**Caenorhabditis elegans Proteasomal ubiquitin receptor ADRM1 homolog (rpn-13)**

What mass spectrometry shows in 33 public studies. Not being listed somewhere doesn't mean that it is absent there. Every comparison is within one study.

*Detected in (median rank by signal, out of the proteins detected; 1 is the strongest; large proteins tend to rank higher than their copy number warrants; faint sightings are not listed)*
• embryo; rank 240 of 1900 (1 study)
• gravid adult; rank 540 of 3400 (1 study)
• whole body; rank 680 of 5100 (9 studies, middle half 450 to 800)
• whole animal; rank 660 of 4700 (4 studies, 480 to 860)
• young adult; rank 740 of 5200 (2 studies, 570 to 900)
• whole organism; rank 720 of 4100 (6 studies, 570 to 1000)
• L4 larva; rank 720 of 3800 (2 studies, 710 to 740)
• gonad; rank 610 of 2500 (1 study)
• dauer larva; rank 850 of 3100 (1 study)
• germline; rank 420 of 720 (1 study)
• larva; rank 960 of 3300 (1 study)
• adult worm; rank 770 of 2100 (1 study)
• intestine; rank 960 of 2100 (1 study)
• whole worm; rank 820 of 1400 (1 study)

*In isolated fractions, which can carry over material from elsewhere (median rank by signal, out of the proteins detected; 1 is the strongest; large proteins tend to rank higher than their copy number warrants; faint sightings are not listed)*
• L4 larva, mitochondria; rank 790 of 5900 (1 study)
• whole-animal lysate, soluble fraction; rank 770 of 4000 (1 study)
• whole animal, insoluble fraction; rank 1000 of 3900 (1 study)

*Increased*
• day 5 vs day 1 of adulthood, wild type [whole adult C. elegans worms]: 1.5x (n=4)

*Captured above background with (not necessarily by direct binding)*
• anti-Lys48-linked polyubiquitin IP vs anti-FLAG control IP [immunoprecipitates from wild-type Caenorhabditis elegans at day 5 of adulthood]: quantified only in K48 polyUb IP (n=3)
• MSTR-1::TurboID pull-down vs wild-type N2 (no TurboID) [streptavidin pull-downs from L4-stage Caenorhabditis elegans worms grown on OP50 with biotin at 25 C]: quantified only in MSTR-1 TurboID (n=3)
• GCN-1 pull-down vs N2 control [GFP-Trap pull-downs from Caenorhabditis elegans]: 3x (n=3)
• TurboID::NPP-14 pull-down vs TurboID::PIE-1 3'UTR control [TurboID proximity-labelling pull-downs from adult Caenorhabditis elegans]: 2.2x (n=3)

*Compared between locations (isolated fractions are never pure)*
• gonad vs intestine, single-worm tissue [Caenorhabditis elegans]: 2x higher (n=6)
• gonad vs intestine, tissue pooled from five worms [Caenorhabditis elegans]: 1.5x higher (n=4)

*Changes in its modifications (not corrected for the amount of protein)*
• K347 ubiquitination (diGly remnant on lysine) (Q09289): rpn-6 RNAi vs empty-vector RNAi [whole day-5 adult Caenorhabditis elegans worms]: 2.2x lower (n=3)